**Eukaryotic translation initiation factor 3 subunit M (eif3m), Xenopus tropicalis**

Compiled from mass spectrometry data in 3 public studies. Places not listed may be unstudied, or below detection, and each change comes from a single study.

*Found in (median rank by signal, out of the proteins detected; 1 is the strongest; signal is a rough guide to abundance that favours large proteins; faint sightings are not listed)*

* embryo	no. 410 of 1900 (1 study)
* back skin	no. 770 of 2100 (1 study)
* toe tip with claw	no. 820 of 2100 (1 study)
* toe tip	no. 880 of 2300 (1 study)

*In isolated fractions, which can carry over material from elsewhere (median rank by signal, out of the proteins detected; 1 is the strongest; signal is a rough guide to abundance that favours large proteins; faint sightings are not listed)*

* skin, stratum corneum	no. 360 of 1200 (1 study)